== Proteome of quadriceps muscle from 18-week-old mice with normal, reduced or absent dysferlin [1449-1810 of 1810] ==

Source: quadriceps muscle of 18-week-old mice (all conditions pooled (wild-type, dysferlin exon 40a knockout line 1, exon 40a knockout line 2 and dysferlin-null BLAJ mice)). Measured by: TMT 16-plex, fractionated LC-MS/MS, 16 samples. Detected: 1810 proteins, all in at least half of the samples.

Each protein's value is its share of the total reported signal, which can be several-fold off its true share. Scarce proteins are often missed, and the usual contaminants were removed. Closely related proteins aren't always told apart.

1449. Chmp1b1/Chmp1b2; 23 ppm
1450. Tmed10; 23 ppm
1451. Lman1; 23 ppm
1452. Mrps5; 23 ppm
1453. Glul; 23 ppm
1454. Srp54; 23 ppm
1455. Nucb1; 23 ppm
1456. Pdk1; 23 ppm
1457. Pptc7; 23 ppm
1458. Iscu; 23 ppm
1459. Creld1; 23 ppm
1460. Micu1; 23 ppm
1461. Ppm1g; 22 ppm
1462. Maoa; 22 ppm
1463. Crip1; 22 ppm
1464. Dffa; 22 ppm
1465. Hnrnpul2; 22 ppm
1466. Pgm5; 22 ppm
1467. Fbxo40; 22 ppm
1468. Fscn1; 22 ppm
1469. Pxn; 22 ppm
1470. Dlg1; 22 ppm
1471. Cp; 21 ppm
1472. Gpt2; 21 ppm
1473. Col14a1; 21 ppm
1474. Hsd17b4; 21 ppm
1475. Anpep; 21 ppm
1476. Taco1; 21 ppm
1477. Tmed4; 21 ppm
1478. Cdipt; 21 ppm
1479. Rpl19; 21 ppm
1480. Cars2; 21 ppm
1481. Septin7; 21 ppm
1482. Parp3; 20 ppm
1483. Tmed7; 20 ppm
1484. Blvrb; 20 ppm
1485. Fxyd1; 20 ppm
1486. Lrrc20; 20 ppm
1487. Art3; 20 ppm
1488. Esyt2; 20 ppm
1489. Ubr3; 20 ppm
1490. Dnah9; 20 ppm
1491. Ybx1; 20 ppm
1492. Kcnj11; 20 ppm
1493. Nae1; 20 ppm
1494. CEFIP; 20 ppm
1495. Cit; 20 ppm
1496. Ctsb; 19 ppm
1497. Gsk3a/Gsk3b; 19 ppm
1498. Nherf2; 19 ppm
1499. Dnajb2; 19 ppm
1500. Map7d1; 19 ppm
1501. Kpna1; 19 ppm
1502. Bcam; 19 ppm
1503. Ehd4; 19 ppm
1504. Cisd3; 19 ppm
1505. Actr1a; 19 ppm
1506. Ppm1a; 19 ppm
1507. Nfs1; 19 ppm
1508. Mtnd4; 19 ppm
1509. Cops6; 19 ppm
1510. Tpp1; 19 ppm
1511. Asb2; 19 ppm
1512. Fermt2; 18 ppm
1513. Isca2; 18 ppm
1514. Ufc1; 18 ppm
1515. Hnrnpa0; 18 ppm
1516. Fdx1; 18 ppm
1517. Atp6v1b2; 18 ppm
1518. Myl6; 18 ppm
1519. Impa1; 18 ppm
1520. Matr3; 18 ppm
1521. Ndufb2; 18 ppm
1522. Ubap2l; 18 ppm
1523. Acp6; 18 ppm
1524. Dhrs11; 18 ppm
1525. Por; 18 ppm
1526. Setd7; 18 ppm
1527. Add3; 18 ppm
1528. Tbc1d17; 18 ppm
1529. Rcsd1; 18 ppm
1530. Ppp6c; 18 ppm
1531. Gnpda1; 18 ppm
1532. Ethe1; 17 ppm
1533. Uba3; 17 ppm
1534. Trappc3; 17 ppm
1535. Enoph1; 17 ppm
1536. Flii; 17 ppm
1537. Sae1; 17 ppm
1538. Selenow; 17 ppm
1539. Slirp; 17 ppm
1540. Pip4k2a/Pip4k2b/Pip4k2c; 17 ppm
1541. Col15a1; 17 ppm
1542. Gclm; 17 ppm
1543. Ighg3; 17 ppm
1544. Hdhd2; 17 ppm
1545. Bles03; 16 ppm
1546. Ufsp2; 16 ppm
1547. Sypl1; 16 ppm
1548. Lrrc57; 16 ppm
1549. Mapk3; 16 ppm
1550. Rbbp9; 16 ppm
1551. Hp; 16 ppm
1552. Rilp; 16 ppm
1553. Lemd2; 16 ppm
1554. Tmx2; 16 ppm
1555. Tmx3; 16 ppm
1556. Akr1e2; 16 ppm
1557. Rpl18a; 16 ppm
1558. Gfm2; 16 ppm
1559. Plcd1; 16 ppm
1560. Pgam1; 16 ppm
1561. Lcp1; 16 ppm
1562. Rbbp7/Rbbp4; 16 ppm
1563. Itpa; 16 ppm
1564. Sco1; 16 ppm
1565. Epm2a; 16 ppm
1566. Nono; 16 ppm
1567. Hsd17b8; 16 ppm
1568. Mtco1; 16 ppm
1569. Tsn; 16 ppm
1570. Ric8a/Mfap5; 16 ppm
1571. Derl1; 15 ppm
1572. Nudt9; 15 ppm
1573. Nub1; 15 ppm
1574. Thtpa; 15 ppm
1575. Gmps; 15 ppm
1576. Mrpl37; 15 ppm
1577. Selenot; 15 ppm
1578. Rdh14; 15 ppm
1579. Hectd1; 15 ppm
1580. Cds2; 15 ppm
1581. Actr2; 15 ppm
1582. Mettl26; 15 ppm
1583. Tmed1; 15 ppm
1584. Cfi; 15 ppm
1585. Klc2; 15 ppm
1586. Surf4; 15 ppm
1587. Ywhaq; 15 ppm
1588. Rps21; 15 ppm
1589. Bag6; 15 ppm
1590. Flot2; 14 ppm
1591. Hmgn2; 14 ppm
1592. Tom1; 14 ppm
1593. 2310002L09Rik; 14 ppm
1594. Sub1; 14 ppm
1595. Faf1; 14 ppm
1596. Rpl3; 14 ppm
1597. Mpst; 14 ppm
1598. Lgals3; 14 ppm
1599. Ahnak2; 14 ppm
1600. Trip10; 14 ppm
1601. Mapre1; 14 ppm
1602. Gss; 14 ppm
1603. Mydgf; 14 ppm
1604. Homer1; 14 ppm
1605. Nadk2; 14 ppm
1606. Spg7; 14 ppm
1607. Gpd1l; 14 ppm
1608. Eif3m; 14 ppm
1609. Trim16; 14 ppm
1610. Scrn2; 14 ppm
1611. Ache; 14 ppm
1612. Samhd1; 14 ppm
1613. Chordc1; 14 ppm
1614. Bpnt2; 14 ppm
1615. Eri3; 14 ppm
1616. Mri1; 14 ppm
1617. Rnf114; 14 ppm
1618. Sfxn3; 14 ppm
1619. Lrba; 14 ppm
1620. Ace; 13 ppm
1621. Eif2b5; 13 ppm
1622. Tspan8; 13 ppm
1623. Spcs2; 13 ppm
1624. Adprh; 13 ppm
1625. Ctnna1; 13 ppm
1626. Lmo7; 13 ppm
1627. Gnb1; 13 ppm
1628. Sbds; 13 ppm
1629. Rap1gds1; 12 ppm
1630. Sfpq; 12 ppm
1631. Clcn1; 12 ppm
1632. Etf1; 12 ppm
1633. Ppcs; 12 ppm
1634. Lrrc47; 12 ppm
1635. Ssbp1; 12 ppm
1636. Plcd4; 12 ppm
1637. Hrg; 12 ppm
1638. Bst2; 12 ppm
1639. Mrps27; 12 ppm
1640. Emc7; 12 ppm
1641. Dnajc8; 12 ppm
1642. Prnp; 12 ppm
1643. Ssb; 12 ppm
1644. Afdn; 12 ppm
1645. Sec61a2/Sec61a1; 12 ppm
1646. Lrrc59; 12 ppm
1647. Sec11a; 12 ppm
1648. Lman2; 12 ppm
1649. Sf3b3; 12 ppm
1650. Coro1a; 12 ppm
1651. Slc3a2; 11 ppm
1652. Myo18b; 11 ppm
1653. Hjurp; 11 ppm
1654. Slc41a3; 11 ppm
1655. Lpin1; 11 ppm
1656. Gfer; 11 ppm
1657. Arih2; 11 ppm
1658. Lrrc39; 11 ppm
1659. Gpcpd1; 11 ppm
1660. Sccpdh; 11 ppm
1661. Pmpcb; 11 ppm
1662. Ankrd28; 11 ppm
1663. Fbl; 11 ppm
1664. Clic1; 11 ppm
1665. Arfgap2; 11 ppm
1666. Atp5mj; 11 ppm
1667. Tfrc; 11 ppm
1668. Psmd7; 11 ppm
1669. Ucp3/Ucp2; 11 ppm
1670. Sra1; 11 ppm
1671. Fitm2; 10 ppm
1672. Tsg101; 10 ppm
1673. Eif2b4; 10 ppm
1674. Fbln2; 10 ppm
1675. Pabpc1; 10 ppm
1676. Brox; 10 ppm
1677. Svs6; 10 ppm
1678. Uqcc3; 10 ppm
1679. Dtd1; 10 ppm
1680. Psmd5; 10 ppm
1681. Serpina3n/Serpina3g; 9.9 ppm
1682. Apex1; 9.9 ppm
1683. Myorg; 9.9 ppm
1684. Hnrnpab; 9.7 ppm
1685. Mrpl12; 9.6 ppm
1686. Rala; 9.4 ppm
1687. Kyat3; 9.3 ppm
1688. Ubac1; 9.2 ppm
1689. Picalm; 9.2 ppm
1690. Sh3kbp1; 9.2 ppm
1691. Dnm3/Dnm2; 9.2 ppm
1692. Ubr1; 9.2 ppm
1693. Fdps; 9.2 ppm
1694. Ttll12; 9.2 ppm
1695. Mpc1; 9.1 ppm
1696. Scamp2; 9 ppm
1697. Tmem43; 9 ppm
1698. Rraga/Rragb; 8.9 ppm
1699. Sec23a; 8.8 ppm
1700. Hspa12b; 8.7 ppm
1701. Mtarc2; 8.7 ppm
1702. Aspscr1; 8.6 ppm
1703. Carm1; 8.5 ppm
1704. Dusp28; 8.5 ppm
1705. Fam136a; 8.4 ppm
1706. Arhgap17; 8.4 ppm
1707. Babam1; 8.3 ppm
1708. Wipi1; 8.3 ppm
1709. Rida; 8.3 ppm
1710. Lmod2; 8.3 ppm
1711. Snx27/Cytip; 8.2 ppm
1712. Gsr; 8.2 ppm
1713. Arfgef2/Arfgef1; 8.2 ppm
1714. Srpk2/Srpk3/Srpk1; 8.1 ppm
1715. Hspbp1; 8.1 ppm
1716. Sec62; 8.1 ppm
1717. Sec23ip; 8.1 ppm
1718. Svs5; 8.1 ppm, seen in 14 of 16
1719. Col2a1; 8 ppm
1720. Scarb2; 7.9 ppm
1721. Bphl; 7.8 ppm
1722. Prorsd1; 7.7 ppm
1723. Ndufaf3; 7.7 ppm
1724. Naa15; 7.5 ppm
1725. Arpc3; 7.5 ppm
1726. Itih1; 7.4 ppm
1727. Nap1l1; 7.3 ppm
1728. Edc4; 7.3 ppm
1729. Csnk2b; 7.1 ppm
1730. Eif3l; 7.1 ppm
1731. Serping1; 7 ppm
1732. Actr3; 7 ppm
1733. Snx5; 6.9 ppm
1734. Snw1; 6.9 ppm
1735. Akr1b7; 6.9 ppm
1736. Dcaf6; 6.9 ppm
1737. Ilf2; 6.9 ppm
1738. Ddx6; 6.9 ppm
1739. Sirt5; 6.8 ppm
1740. Mrpl53; 6.7 ppm
1741. Stat3; 6.7 ppm
1742. Cdc37; 6.5 ppm
1743. Chp1; 6.3 ppm
1744. Carns1; 6.3 ppm
1745. Eif4g3; 6.3 ppm
1746. Adi1; 6.2 ppm
1747. Kif1c; 6.2 ppm
1748. Retn; 6.2 ppm
1749. P33monox; 6.1 ppm
1750. Coq7; 5.8 ppm
1751. Hif1an; 5.8 ppm
1752. Trappc4; 5.7 ppm
1753. Asl; 5.7 ppm
1754. Psmd9; 5.7 ppm
1755. Dhx29; 5.6 ppm
1756. Col22a1; 5.5 ppm
1757. Mast4; 5.5 ppm
1758. Usp2; 5.5 ppm
1759. Coro1b; 5.4 ppm
1760. Filip1; 5.4 ppm
1761. Mrpl11; 5.3 ppm
1762. Fam98b; 5.2 ppm
1763. UPF0598 protein C8orf82 homolog (Q8VE95); 5.2 ppm
1764. Upf1; 5 ppm
1765. Nt5c1a; 4.9 ppm
1766. Csnk1a1; 4.9 ppm
1767. Dhrs7b; 4.9 ppm
1768. Ckap4; 4.7 ppm
1769. Ubxn4; 4.7 ppm
1770. Myl4; 4.7 ppm
1771. Erp29; 4.6 ppm
1772. Eif5; 4.2 ppm
1773. Comt; 4.2 ppm
1774. Mrps28; 4.2 ppm
1775. Mrpl49; 4.1 ppm
1776. Eif3f; 4.1 ppm
1777. Apip; 4.1 ppm
1778. Arpc5l; 3.9 ppm
1779. Tbc1d15; 3.9 ppm
1780. Poldip2; 3.8 ppm
1781. Eea1; 3.8 ppm
1782. Nudt2; 3.7 ppm
1783. Dnajc7; 3.7 ppm
1784. Szrd1; 3.4 ppm
1785. Npc1; 3.3 ppm
1786. Snx9; 3.3 ppm
1787. Ermp1; 3.3 ppm
1788. Vps4b; 3.2 ppm
1789. Itgav; 3.2 ppm
1790. Dnajb12; 3.2 ppm
1791. Neurl2; 3.1 ppm
1792. Papln; 2.9 ppm
1793. Cert1; 2.9 ppm
1794. Lyrm4; 2.9 ppm
1795. Myoc; 2.8 ppm
1796. Tollip; 2.7 ppm
1797. Hnrnph3; 2.7 ppm
1798. Pcnt; 2.2 ppm
1799. Sdf2; 2.1 ppm
1800. Fcgrt; 2 ppm
1801. Eif2b2; 1.8 ppm
1802. Optn; 1.8 ppm
1803. Myo1a/Myo6/Myo1f; 1.7 ppm
1804. Atp5if1; 1.6 ppm
1805. Znf697; 1.5 ppm
1806. Ero1a; 1.5 ppm
1807. Grsf1; 1.1 ppm
1808. Ceacam10; 1.1 ppm
1809. Tmed2; 1.1 ppm
1810. Dstn; 1 ppm